# LOC103639569 (Cell division control protein 48 homolog D), Zea mays

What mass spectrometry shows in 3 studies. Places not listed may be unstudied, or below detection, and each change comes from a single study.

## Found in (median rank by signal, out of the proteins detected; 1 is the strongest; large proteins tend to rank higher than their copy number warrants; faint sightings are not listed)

* embryo [no. 600 of 1700 (1 study)]
* leaf [no. 830 of 1500 (1 study)]
* callus [no. 850 of 1400 (1 study)]
* root [no. 3200 of 5200 (1 study)]

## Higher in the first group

* PEG osmotic stress vs control in sensitive line, in leaves of popcorn maize seedlings of the osmotic-sensitive inbred line 1877-3: 2.5× (n=3)

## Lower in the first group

* callus induced from immature embryo (one month) vs immature embryo, in callus induced in culture from immature zygotic embryos of maize Tuxpeño VS-535 vs immature zygotic embryos of maize Tuxpeño VS-535: 1.5× (n=3)